nemy No extended memory, isoform A, Drosophila melanogaster

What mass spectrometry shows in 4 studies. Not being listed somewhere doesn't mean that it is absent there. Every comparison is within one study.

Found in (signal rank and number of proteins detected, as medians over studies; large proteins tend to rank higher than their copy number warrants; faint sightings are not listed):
• S2R+ cells | #750 of 4200 (1 study)
• head | #1800 of 5800 (2 studies, 910 to 2700)

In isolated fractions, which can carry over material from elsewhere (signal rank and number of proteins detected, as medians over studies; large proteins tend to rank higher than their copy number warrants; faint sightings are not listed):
• L2-4 cells, soluble nuclear extract | #970 of 3800 (1 study)